## MPST (3-mercaptopyruvate sulfurtransferase) in Homo sapiens (entries 1 to 245 of 980)

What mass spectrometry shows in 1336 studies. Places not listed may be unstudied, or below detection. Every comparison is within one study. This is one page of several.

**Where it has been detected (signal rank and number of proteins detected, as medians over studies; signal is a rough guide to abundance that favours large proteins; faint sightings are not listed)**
* jejunal mucosa	#89 of 6400 (1 study)
* jejunal enterocytes	#100 of 6200 (1 study)
* hepatocyte spheroids	#86 of 3200 (3 studies, 65 to 150)
* primary hepatocytes	#120 of 4900 (3 studies, 120 to 210)
* hepatocytes	#110 of 3500 (7 studies, 75 to 510)
* jejunal enteroids	#190 of 6700 (1 study)
* liver	#190 of 4700 (21 studies, middle half 140 to 280)
* small intestine epithelium	#91 of 890 (1 study)
* intervertebral disc	#130 of 1400 (1 study)
* differentiated SH-SY5Y cells	#130 of 1300 (1 study)
* patient-derived tumoroids	#350 of 6600 (1 study)
* frontal lobe	#250 of 3000 (1 study)
* kidney tubulointerstitium	#380 of 6800 (1 study)
* colon goblet cells	#430 of 6800 (1 study)
* HepAD38 cells	#350 of 4400 (1 study)
* liver microtissues	#190 of 1300 (1 study)
* liver perfusate	#72 of 170 (1 study)
* blood	#170 of 950 (3 studies, 170 to 280)
* skin tumor	#450 of 6500 (1 study)
* colorectal cancer organoids	#390 of 4600 (4 studies, 140 to 820)
* brain organoids (Homo sapiens with Oropouche virus)	#430 of 5200 (1 study)
* reticulocytes	#200 of 1200 (1 study)
* thrombus	#250 of 1800 (2 studies, 210 to 300)
* VL-17A cells	#480 of 6100 (1 study)
* mammary xenograft tumor (Homo sapiens with Mus musculus)	#570 of 8100 (1 study)
* red blood cells	#140 of 480 (8 studies, middle half 100 to 170)
* ileal surface epithelium	#210 of 1100 (1 study)
* interventricular septum	#500 of 5400 (1 study)
* metastatic pancreatic ductal adenocarcinoma tumor	#560 of 7000 (1 study)
* bile	#310 of 2000 (2 studies, 250 to 370)
* iPSC-derived neural stem cells (Homo sapiens with Zika virus)	#270 of 1500 (1 study)
* SW1463 cells	#660 of 8600 (1 study)
* pancreatic duct-like organoids	#520 of 5200 (2 studies, 460 to 580)
* ileum	#430 of 3500 (1 study)
* bone marrow reticulocytes	#310 of 1700 (1 study)
* kidney organoids	#480 of 3800 (2 studies, 120 to 850)
* liver metastasis	#650 of 7000 (1 study)
* colon mucosa	#510 of 3700 (4 studies, 390 to 740)
* C3A cells	#490 of 3400 (1 study)
* liver spheroids	#510 of 3700 (2 studies, 290 to 720)
* colorectal adenoma	#610 of 5200 (2 studies, 600 to 620)
* kidney cortex	#580 of 4600 (2 studies, 410 to 750)
* pelvis	#630 of 5400 (1 study)
* Huh-7 Lunet cells	#440 of 2700 (1 study)
* rectal cancer	#540 of 4000 (1 study)
* LUHMES cells	#600 of 4700 (2 studies, 460 to 750)
* intestinal epithelial cell monolayers	#650 of 5500 (1 study)
* articular chondrocytes	#750 of 7200 (1 study)
* skull	#570 of 4200 (2 studies, 550 to 590)
* Huh7 cells (Homo sapiens with MERS coronavirus)	#730 of 6900 (1 study)
* skull bone marrow	#580 of 4300 (1 study)
* medulloblastoma	#780 of 7700 (2 studies, 700 to 860)
* synovial membrane	#750 of 7000 (1 study)
* teratoma	#520 of 3400 (1 study)
* induced hepatocytes	#700 of 5900 (1 study)
* vertebra	#690 of 5700 (1 study)
* blood platelets	#470 of 2600 (4 studies, 440 to 720)
* intestinal organoid monolayers (Homo sapiens with microbial community)	#740 of 6300 (1 study)
* HepG2 cells	#710 of 5800 (21 studies, middle half 550 to 950)
* iPSC-derived dopaminergic neurons	#880 of 8800 (1 study)
* Huh7 cells (Homo sapiens with SARS coronavirus)	#750 of 6500 (1 study)
* organotypic epidermis	#770 of 6700 (1 study)
* iPSC-derived endothelial cells	#770 of 6700 (1 study)
* SK-N-BE(2) cells	#760 of 6600 (2 studies, 630 to 890)
* choroid plexus organoids	#750 of 6300 (1 study)
* transplanted colon organoids	#650 of 4700 (1 study)
* uterine fluid	#470 of 2400 (1 study)
* GSC456 glioblastoma stem cells	#800 of 7000 (1 study)
* medulloblastoma tumor	#880 of 8300 (1 study)
* pelvis bone marrow	#730 of 5500 (1 study)
* HEK293T cells (Homo sapiens with Severe acute respiratory syndrome coronavirus 2)	#720 of 5200 (1 study)
* SU-DIPGXIII cells	#510 of 2600 (1 study)
* semen	#420 of 1800 (1 study)
* epithelium overlying fibroblastic foci	#500 of 2500 (1 study)
* CD8+ CAR-T cells	#800 of 6400 (1 study)
* cultured adipocytes	#800 of 6000 (1 study)
* colon	#680 of 4300 (8 studies, middle half 580 to 940)
* enteroids	#820 of 6300 (1 study)
* terminal ileum	#400 of 1500 (1 study)
* sperm	#530 of 2600 (9 studies, middle half 510 to 600)
* colorectal tumor	#670 of 4000 (5 studies, 480 to 2200)
* seminal plasma	#300 of 780 (1 study)
* right ventricle myocardium	#550 of 2600 (1 study)
* NCI-H929 cells	#1000 of 8500 (1 study)
* Caco-2 cells	#770 of 4900 (6 studies, 590 to 1300)
* ChiPS4 cells	#680 of 3900 (1 study)
* endothelial colony forming cells	#1000 of 8300 (1 study)
* kidney	#580 of 2700 (10 studies, middle half 420 to 750)
* honeycomb cyst airway	#660 of 3500 (1 study)
* platelets	#620 of 3100 (7 studies, 410 to 990)
* SK-N-BE(2)-C cells	#770 of 4700 (1 study)
* stem cell-derived islets	#770 of 4700 (1 study)
* duodenum	#410 of 1300 (2 studies, 390 to 440)
* Huh7 cells	#950 of 7000 (12 studies, middle half 800 to 1200)
* anterior lens capsule	#840 of 5500 (1 study)
* pancreas	#680 of 3600 (6 studies, 400 to 1100)
* nasal epithelium ALI culture (Homo sapiens with Severe acute respiratory syndrome coronavirus 2)	#750 of 4300 (1 study)
* epidermis	#570 of 2400 (2 studies, 540 to 610)
* intervertebral disc (Homo sapiens with Mycobacterium tuberculosis)	#430 of 1400 (1 study)
* iPSC-derived astrocytes	#960 of 6800 (4 studies, 700 to 3600)
* astrocytes (Homo sapiens with Human immunodeficiency virus 1 with Severe acute respiratory syndrome coronavirus 2)	#880 of 5600 (1 study)
* hepatocyte-like cells	#670 of 3300 (1 study)
* neuroblastoma cells	#730 of 3800 (1 study)
* LPS141 cells	#970 of 6600 (1 study)
* nasal epithelium ALI culture	#780 of 4300 (1 study)
* skin organoid epidermis	#1000 of 7100 (1 study)
* leukemic stem/progenitor cells	#1100 of 7800 (1 study)
* AML blasts	#920 of 5800 (2 studies, 650 to 1200)
* HEK293T cells (Homo sapiens with Human immunodeficiency virus 1)	#340 of 800 (1 study)
* COR-L24 cells	#1100 of 8500 (1 study)
* IGROV1 cells	#880 of 5200 (1 study)
* SK-N-BE(2) cells (Homo sapiens with Human alphaherpesvirus 3)	#920 of 5600 (1 study)
* Huh1 cells	#950 of 5900 (2 studies, 690 to 1200)
* NLF cells	#740 of 3600 (1 study)
* astrocytes (Homo sapiens with Severe acute respiratory syndrome coronavirus 2)	#930 of 5600 (1 study)
* Huh7 xenograft tumor (Homo sapiens with Mus musculus)	#830 of 4400 (1 study)
* left atrium	#910 of 5300 (1 study)
* diffuse intrinsic pontine glioma cells	#650 of 2600 (1 study)
* telencephalic organoids	#980 of 5900 (1 study)
* colon organoids	#740 of 3300 (3 studies, 730 to 1000)
* nucleus pulposus	#370 of 830 (1 study)
* limbal epithelial stem cells	#830 of 4100 (1 study)
* left ventricle	#920 of 5000 (5 studies, 820 to 1200)
* retinal pigment epithelium	#1100 of 7100 (1 study)
* lymphoma cell lines	#1200 of 9100 (1 study)
* BeWo b30 cells	#820 of 4000 (1 study)
* occipital artery	#840 of 4200 (1 study)
* bone marrow leukemic blasts	#610 of 2200 (1 study)
* HepaRG cells	#620 of 2200 (3 studies, 480 to 660)
* stratum corneum	#780 of 3500 (1 study)
* placenta barrier model	#1100 of 7000 (1 study)
* ascending colon	#630 of 2300 (1 study)
* PSN1 cells	#1300 of 8900 (1 study)
* OE33 cells	#900 of 4600 (2 studies, 760 to 1000)
* fibroblasts (Homo sapiens with human cytomegalovirus)	#1100 of 6600 (1 study)
* ovary	#810 of 3600 (2 studies, 630 to 990)
* lentoid bodies	#1300 of 8700 (1 study)
* ocular surface	#550 of 1600 (1 study)
* iPSC-derived neuronal cells	#1200 of 7600 (1 study)
* brain microvascular endothelial cells	#960 of 4900 (5 studies, 910 to 1800)
* blood outgrowth endothelial cells	#1300 of 8300 (1 study)
* prostate cancer organoids	#1200 of 7100 (1 study)
* 293T cells	#1000 of 5400 (2 studies, 730 to 1300)
* NCI-H2030 cells	#1000 of 5600 (2 studies, 550 to 1500)
* hepatic progenitor cells	#810 of 3400 (1 study)
* dermal microvascular endothelial cells	#1100 of 6700 (2 studies, 1100 to 1200)
* outer annulus fibrosus	#540 of 1500 (1 study)
* NBL-S cells	#870 of 3900 (1 study)
* skeletal muscle fibers	#690 of 2400 (3 studies, 470 to 1500)
* peripheral blood leukocytes	#900 of 4100 (1 study)
* lung endothelial cells	#1300 of 8500 (1 study)
* SET-2 cells	#1100 of 5900 (1 study)
* MCF7 and T47D cells	#1200 of 7400 (1 study)
* right atrium	#1000 of 5200 (2 studies, 700 to 1400)
* peripheral blood leukemia cells	#1100 of 5600 (3 studies, 1100 to 1200)
* OE19 cells	#820 of 3200 (1 study)
* IMR-90 cells	#1200 of 7500 (1 study)
* peripheral blood AML blasts	#1100 of 5500 (1 study)
* SH-SY5Y cells	#1200 of 7300 (14 studies, middle half 800 to 1500)
* urinary bladder	#800 of 3100 (2 studies, 550 to 1100)
* tear fluid	#790 of 3000 (5 studies, 570 to 1100)
* adrenal gland	#1100 of 6300 (3 studies, 1100 to 1600)
* bronchial epithelial cells (Homo sapiens with Severe acute respiratory syndrome coronavirus 2)	#1100 of 5400 (1 study)
* MOLM-13 cells	#1000 of 4800 (4 studies, 540 to 1600)
* Caco-2 cells (Homo sapiens with Severe acute respiratory syndrome coronavirus 2)	#1000 of 5100 (4 studies, 780 to 1300)
* small airway	#750 of 2600 (1 study)
* lung airway cells	#570 of 1500 (1 study)
* CD4+ CAR-T cells	#1100 of 5100 (1 study)
* 293T cells (Homo sapiens with Severe acute respiratory syndrome coronavirus 2)	#1300 of 7600 (1 study)
* heart left ventricle	#820 of 3100 (5 studies, 630 to 1200)
* 1321N1 cells	#1500 of 11000 (1 study)
* KG-1 cells	#1200 of 6000 (1 study)
* urine	#680 of 2100 (6 studies, 470 to 930)
* cerebral organoids	#1100 of 5700 (8 studies, middle half 850 to 1400)
* RD cells	#1300 of 7700 (2 studies, 1100 to 1600)
* bronchial epithelial cells (Homo sapiens with Severe acute respiratory syndrome-related coronavirus)	#1100 of 5400 (1 study)
* cerebral cortex	#1100 of 5500 (4 studies, 640 to 2500)
* SK-MEL-28 cells	#1600 of 11000 (1 study)
* iPSC-derived myoblasts	#1100 of 5700 (1 study)
* RD cells (Homo sapiens with Enterovirus A71)	#760 of 2600 (1 study)
* cardiac endothelial cells	#1400 of 8400 (1 study)
* BE(2)-C cells	#1100 of 5400 (2 studies, 900 to 1300)
* pancreatic cancer cell lines	#890 of 3500 (1 study)
* coronary artery endothelial cells	#940 of 3900 (4 studies, 770 to 1200)
* Calu-3 cells (Homo sapiens with Severe acute respiratory syndrome coronavirus 2)	#1300 of 7400 (4 studies, 1000 to 1500)
* 1BR3-hTERT cells	#1300 of 7400 (1 study)
* HEK293T cells	#1100 of 5200 (47 studies, middle half 890 to 1600)
* A431 cells	#1300 of 7900 (3 studies, 1200 to 2600)
* Huh7 cells (Homo sapiens with Severe acute respiratory syndrome coronavirus 2)	#1200 of 5900 (2 studies, 1000 to 1300)
* HEK293 Flp-In cells	#1400 of 8400 (1 study)
* meninges	#800 of 2800 (2 studies, 620 to 980)
* B-ALL cells	#650 of 1800 (1 study)
* aortic endothelial cells	#1200 of 6100 (2 studies, 910 to 1500)
* cortical plate	#770 of 2600 (1 study)
* SEM cells	#1400 of 8100 (1 study)
* ventricular zone	#780 of 2600 (1 study)
* 451Lu cells	#970 of 4000 (1 study)
* proximal colon	#610 of 1600 (1 study)
* SKM-1 cells	#1200 of 6000 (1 study)
* neural progenitor cells	#1300 of 6500 (4 studies, 1000 to 1300)
* liver endothelial cells	#1400 of 8400 (1 study)
* NB1 cells	#1400 of 8300 (2 studies, 830 to 2000)
* iPSC-derived cardiac cells	#1300 of 6800 (1 study)
* HUVEC	#1200 of 6300 (6 studies, 760 to 1500)
* left ventricle myocardium	#820 of 2700 (2 studies, 710 to 930)
* stem cell-derived cardiomyocyte aggregates	#990 of 4000 (1 study)
* glioblastoma cells	#1100 of 5000 (6 studies, 430 to 2200)
* iPSC-derived podocytes	#920 of 3400 (1 study)
* AsPC-1 cells	#1000 of 4000 (3 studies, 810 to 1300)
* lymph node perfusate	#610 of 1500 (1 study)
* T24 cells	#1200 of 5700 (3 studies, 900 to 1700)
* metastatic tumor	#720 of 2100 (1 study)
* Hep3B2.1-7 cells	#1300 of 6600 (1 study)
* white matter	#960 of 3600 (3 studies, 780 to 2200)
* kidney tubules	#1100 of 5000 (1 study)
* WM-266-4 cells	#790 of 2500 (1 study)
* JSQ-3 cells	#910 of 3300 (1 study)
* subcutaneous adipose tissue	#890 of 3100 (4 studies, 810 to 1100)
* SiHa cells (Homo sapiens with Human papillomavirus type 16)	#1000 of 3900 (1 study)
* kidney endothelial cells	#1500 of 8500 (1 study)
* high-grade glioma	#1100 of 4600 (1 study)
* NCI-H1975 cells	#1200 of 5500 (2 studies, 1100 to 1300)
* SK-MEL-239 cells	#1100 of 4700 (1 study)
* cancer-associated fibroblasts	#1300 of 6700 (2 studies, 720 to 1900)
* exocrine pancreas parenchyma	#800 of 2500 (1 study)
* medulla oblongata	#880 of 2900 (1 study)
* HEL92.1.7 cells	#1200 of 5800 (1 study)
* Calu-3 cells	#1400 of 7400 (2 studies, 1300 to 1500)
* brain endothelial cells	#1500 of 8500 (1 study)
* cardiac organoids	#1200 of 5200 (2 studies, 1100 to 1200)
* hTERT RPE-1 cells	#1400 of 7100 (3 studies, 1400 to 2500)
* synovial fibroblasts	#1300 of 6000 (1 study)
* A549 cells	#1300 of 6200 (30 studies, middle half 1000 to 1500)
* infected red blood cells (Plasmodium falciparum with Homo sapiens)	#720 of 1900 (1 study)
* dermal lymphatic endothelial cells	#1100 of 4600 (1 study)
* mobilized peripheral blood CD34+ cells	#1500 of 8300 (1 study)
* pancreatic tumor	#1200 of 5100 (4 studies, 1100 to 1900)
* cortical organoids	#1200 of 4900 (4 studies, 940 to 1500)
* lung adenocarcinoma cells	#1200 of 5600 (3 studies, 500 to 3700)
* pancreatic stroma	#1200 of 5300 (1 study)
* type 1 skeletal muscle fibers	#720 of 1900 (1 study)
* CD8+ T cell clones	#890 of 2800 (1 study)
* lung	#1100 of 4000 (8 studies, middle half 980 to 1200)
* umbilical vein endothelial cells	#1300 of 5600 (4 studies, 770 to 1700)
* LOUCY cells	#1000 of 3600 (1 study)